## Homo sapiens PANK3 (Pantothenate kinase 3) [Q9H999]

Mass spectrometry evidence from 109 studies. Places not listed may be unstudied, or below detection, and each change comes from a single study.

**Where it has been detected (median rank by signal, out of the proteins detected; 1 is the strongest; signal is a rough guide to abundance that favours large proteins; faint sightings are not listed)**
  NCI-H660 cells [rank 2600 of 9500 (1 study)]
  MDA-MB-231-LM2 cells [rank 2000 of 5600 (1 study)]
  LM2 cells [rank 2600 of 7400 (1 study)]
  MDA-MB-468 cells [rank 2400 of 5600 (1 study)]
  glioma stem cells [rank 2900 of 7000 (1 study)]
  SK-BR-3 cells [rank 2700 of 5600 (1 study)]
  A549-ACE2 cells (Homo sapiens with Severe acute respiratory syndrome-related coronavirus) [rank 2800 of 5700 (1 study)]
  LNCaP cells [rank 3000 of 6600 (3 studies, 2500 to 4500)]
  AML cells [rank 2900 of 5700 (1 study)]
  OVCAR-8 cells [rank 3300 of 6600 (1 study)]
  SUM159PT cells [rank 3100 of 5600 (1 study)]
  K029A cells [rank 3300 of 6300 (1 study)]
  KM12L4a cells [rank 3200 of 5600 (1 study)]
  DU145 cells [rank 3400 of 6200 (2 studies, 2900 to 3900)]
  OV81.2 cells [rank 3700 of 7200 (1 study)]
  QBI-293 cells [rank 3800 of 7000 (1 study)]
  T47D cells [rank 3600 of 6200 (2 studies, 2600 to 4500)]
  A549 cells [rank 4100 of 8000 (4 studies, 2600 to 6000)]
  PANC-1 cells [rank 4200 of 8400 (1 study)]
  melanoma cells [rank 4000 of 7400 (1 study)]
  Huh7 cells [rank 4500 of 9500 (2 studies, 4500 to 4600)]
  BT-474 cells [rank 3600 of 6100 (3 studies, 2400 to 4500)]
  PC-3 cells [rank 4400 of 9000 (1 study)]
  SCaBER cells [rank 3400 of 5400 (1 study)]
  differentiated neural progenitor cells [rank 3600 of 5900 (1 study)]
  HT-1080 cells [rank 4400 of 8900 (1 study)]
  A375 cells [rank 4400 of 8500 (2 studies, 2800 to 6000)]
  MCF10A cells [rank 4100 of 7400 (3 studies, 2400 to 5700)]
  SEM cells [rank 4400 of 8100 (1 study)]
  induced neurons [rank 4300 of 7600 (1 study)]
  Jurkat cells [rank 4300 of 7500 (3 studies, 4300 to 5400)]
  pluripotent stem cells [rank 3700 of 5600 (1 study)]
  HCT116 cells [rank 4500 of 7900 (6 studies, 3500 to 5900)]
  MV4-11 cells [rank 4600 of 8100 (2 studies, 4000 to 5200)]
  IMR-90 cells [rank 4400 of 7500 (1 study)]
  GP2d cells [rank 4000 of 6200 (1 study)]
  MDA-MB-231 cells [rank 4400 of 7300 (3 studies, 2100 to 5000)]
  BE(2)-C cells [rank 4500 of 7400 (1 study)]
  induced pluripotent stem cells [rank 4600 of 7800 (3 studies, 3700 to 6300)]
  organotypic epidermis [rank 4300 of 6700 (1 study)]
  jejunal enterocytes [rank 4200 of 6200 (1 study)]
  HepG2 cells [rank 5000 of 8600 (2 studies, 4600 to 5300)]
  RKO cells [rank 4500 of 7000 (1 study)]
  HAP1 cells [rank 5000 of 8600 (3 studies, 4600 to 5700)]
  MIA PaCa-2 cells [rank 5000 of 8600 (1 study)]
  HFFF-TERT fibroblasts (Homo sapiens with human cytomegalovirus) [rank 4600 of 7300 (1 study)]
  SH-SY5Y cells [rank 5000 of 8600 (2 studies, 4900 to 5100)]
  U2OS cells [rank 4900 of 8000 (2 studies, 4800 to 5000)]
  H1299 cells [rank 4800 of 7500 (2 studies, 4400 to 5100)]
  colon organoids [rank 4800 of 7400 (1 study)]
  SW1463 cells [rank 5200 of 8600 (1 study)]
  glioblastoma cells [rank 4800 of 7200 (1 study)]
  HT-29 cells [rank 5300 of 8600 (2 studies, 4500 to 6100)]
  prostate cancer cells [rank 5700 of 9600 (1 study)]
  cancer cell lines [rank 5000 of 7300 (1 study)]
  BT-549 cells [rank 4900 of 7000 (1 study)]
  HEK293T cells [rank 5200 of 7800 (7 studies, 2000 to 6200)]
  SK-MEL-147 cells [rank 5300 of 8000 (1 study)]
  trophectoderm-like cells [rank 5500 of 8600 (1 study)]
  HEK293 cells [rank 5400 of 7700 (3 studies, 4900 to 6200)]
  iPSC-derived macrophages [rank 5900 of 9100 (1 study)]
  MM.1S cells [rank 5700 of 8300 (1 study)]
  lymphoma cell lines [rank 6000 of 9100 (1 study)]
  1321N1 cells [rank 7300 of 11000 (1 study)]
  SK-MEL-28 cells [rank 7300 of 11000 (1 study)]

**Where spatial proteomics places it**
  cytosol [U2OS cells, HEK293 cells]

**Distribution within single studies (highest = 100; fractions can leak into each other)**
  SUM149PT cells 100, HCC38 cells 55, CAL-51 cells 53, T47D cells 53, down to HCC1143 cells 36
  SUM185PE cells 100, BT-549 cells 84, HCC2157 cells 69, MDA-MB-231 cells 66, down to HCC1937 cells 47
  Jurkat cells 100, MOLT-4 cells 65, COG-LL-332h cells 59, 697 cells 54, down to PEER cells 22

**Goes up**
  primary B cells isolated from human peripheral blood and cultured; EBV infection (2 days) vs uninfected: 4.6x (n=3)
  primary B cells isolated from human peripheral blood and cultured; EBV infection (4 days) vs uninfected: 2.2x (n=3)
  primary B cells isolated from human peripheral blood and cultured; EBV infection (7 days) vs uninfected: 2.1x (n=3)
  primary B cells isolated from human peripheral blood and cultured; EBV infection (14 days) vs uninfected: 2.1x (n=3)
  primary B cells isolated from human peripheral blood and cultured; EBV infection (28 days) vs uninfected: 1.9x (n=3)
  human BT474 breast cancer cells; 20 µM E2 vs untreated: 1.6x (n=4)
  human neocortex-derived neuroepithelial stem cell cultures; 60 days of differentiation vs undifferentiated stem cells: 1.8x (n=3)
  human neocortex-derived neuroepithelial stem cell cultures; 90 days of differentiation vs undifferentiated stem cells: 2.1x (n=3)
  human neocortex-derived neuroepithelial stem cell cultures; 120 days of differentiation vs undifferentiated stem cells: 1.8x (n=2)
  adipocytes differentiated in culture from stromal vascular fraction cells of human subcutaneous adipose tissue; rosiglitazone vs solvent control: 8.6x (n=7)
  human HCT116 colorectal cancer cells; BRG1 knockout after 8 months vs early time point: 1.3x (n=2)
  human HEK293T cells; abasic-modified miR-34a vs negative control siRNA: 1.7x (n=5)
  proliferative early-passage human IMR90 lung fibroblasts; serum starvation (0.01% FBS, 1 day) vs complete medium: 2.1x (n=3)
  human K562 chronic myeloid leukemia cells and their imatinib-resistant derivative ImR; imatinib-resistant ImR vs parental K562, both drug-free: 2x (n=4)
  IL-2 expanded human MAIT cells isolated from blood and cultured; stimulation (anti-CD3/CD28, IL-12, IL-18, 18 h) vs IL-2 only: 2.4x (n=4)
  human MCF7 breast cancer cells; long-term estrogen-deprived (LTED) cells in their own estrogen-free medium vs parental cells in normal medium: 3.9x (n=3)
  human MCF7 breast cancer cells; long-term estrogen deprivation vs parental regular medium: 2.6x (n=3)
  human induced pluripotent stem cell-derived retinal pigment epithelium monolayers; 12 h after enzymatic dissociation vs undissociated monolayer: 1.9x (n=3)
  human induced pluripotent stem cell-derived retinal pigment epithelium monolayers; 48 h after enzymatic dissociation vs undissociated monolayer: 1.6x (n=3)

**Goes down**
  cultured human cells (FamC set); Torin vs DMSO: 1.4x (n=4)
  human HEK293 cells; BI03058451 (1 µM, 24 h) vs DMSO: 1.6x (n=3)
  human HEK293 cells; cycloheximide (100 µg/ml, 24 h) vs DMSO: 1.6x (n=3)
  human HEK293 cells; CC-885 (1 µM, 24 h) vs DMSO: 1.6x (n=3)
  human HEK293 wild-type cells; hypoxia (1% O2, 1 week) vs normoxia (21% O2): quantified only in Normoxia (n=3)
  human HEK293T cells; DMAC1 knockout vs wild type: 3.7x (n=3)
  human HT29 colorectal cancer cells; PHD2 and GSTP1 double knockout vs control: 1.7x (n=3)
  human Huh7 hepatoma cells; MERS-CoV infection (24 h) vs mock: 1.6x (n=3)
  human KOLF2.1J iPSCs differentiated into neurons in culture; day 14 of neuronal differentiation vs undifferentiated iPSCs: 1.5x (n=5)
  human KOLF2.1J iPSCs differentiated into neurons in culture; day 21 of neuronal differentiation vs undifferentiated iPSCs: 2.4x (n=5)
  human Ff-I01 iPSCs differentiated into hepatocyte-like cells in 2D culture; day 7 of differentiation vs day 0 iPSCs: 1.5x (n=3)
  human Ff-I01 iPSCs differentiated into hepatocyte-like cells in 2D culture; day 9 of differentiation vs day 0 iPSCs: 1.8x (n=3)
  human Ff-I01 iPSCs differentiated into hepatocyte-like cells in 2D culture; day 11 of differentiation vs day 0 iPSCs: 2.2x (n=3)
  human Ff-I01 iPSCs differentiated into hepatocyte-like cells in 2D culture; day 13 of differentiation vs day 0 iPSCs: 1.7x (n=3); this study has 2 more such comparisons
  human LNCaP cells; compound T (48 h) vs DMSO: 2.1x (n=3)
  human MCF7 breast cancer cells; tamoxifen-resistant (TAMR) vs parental, both serum-starved and unstimulated: 1.8x (n=3)
  human MDA-MB-231 breast cancer cells; wild-type CXCR4 overexpression vs control: 2x (n=3)
  human NCI-H1944 lung adenocarcinoma cells; IFN-γ (48 h) vs no IFN-γ, both with negative control siRNA: 1.5x (n=3)
  human NCI-H1944 lung adenocarcinoma cells; IFN-γ (24 h) vs no IFN-γ, both with PTP4A1 siRNA: 1.3x (n=3)
  human PANC-1 pancreatic cancer cells; PRLX-93936 (500 nM, 10 h) vs DMSO: 2.1x (n=3)
  human PC3 prostate cancer cells vs human RWPE-1 benign prostate epithelial cells; PC3 prostate cancer cells vs benign RWPE-1 cells, both in MEM: 1.6x (n=3)
  human PC3 cells; compound T (48 h) vs DMSO: 1.7x (n=3)
  human ReNcell neural stem cells differentiated into neurons; day 3 vs day 0 of neuronal induction, 2D culture: 1.8x (n=2)
  human ReNcell neural stem cells differentiated into neurons; day 8 vs day 0 of neuronal induction, 2D culture: 1.4x (n=2)
  human ReNcell neural stem cells differentiated into neurons; day 3 vs day 0 of neuronal induction, 3D culture: 1.5x (n=2)
  human ReNcell neural stem cells differentiated into neurons; day 18 vs day 0 of neuronal induction, 3D culture: 1.5x (n=2)
  human RWPE-1 benign prostate epithelial cells; KSFM vs MEM culture medium in RWPE-1 cells: 1.7x (n=3)
  in vitro differentiated human SGBS adipocytes; 10 µM TBBPA vs DMSO (4 days): 3.5x (n=4)
  in vitro differentiated human SGBS adipocytes; 10 µM TCBPA vs DMSO (4 days): 3.4x (n=4)
  in vitro differentiated human SGBS adipocytes; 10 µM TBBPA vs DMSO (8 days): 12x (n=4)
  in vitro differentiated human SGBS adipocytes; 10 µM TCBPA vs DMSO (8 days): 6.6x (n=4)
  human SUM159 breast cancer cells; MZ1-resistant vs parental: quantified only in parental (n=4)
  PMA-differentiated human THP-1 macrophages; MVA infection (4 h) vs mock-infected (4 h): 1.7x (n=2)
  PMA-differentiated human THP-1 macrophages; MVA infection (12 h) vs mock-infected (12 h): 2.4x (n=2)
  PMA-differentiated human THP-1 macrophages; MVA infection with cytosine arabinoside (12 h) vs mock-infected (12 h): 2.1x (n=2)
  human U251 glioblastoma cells under continuous temozolomide treatment; temozolomide for 6 days vs untreated: 2x (n=5)
  human U251 glioblastoma cells under continuous temozolomide treatment; temozolomide for 10 days vs untreated: 1.6x (n=5)

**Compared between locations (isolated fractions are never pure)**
  Homo sapiens HEK293F cells; nuclear fraction vs cytoplasmic fraction: 3.1x lower (n=4)
  Homo sapiens; HLE cells vs PH5CH hepatocytes: 2x higher (n=3)

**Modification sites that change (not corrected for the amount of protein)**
  T293 and/or T296 and/or T298 phosphorylation (Q9H999): human SW-480 colorectal adenocarcinoma cells; LB-100 (4 µM, 12 h) vs untreated: 2.9x higher (n=4)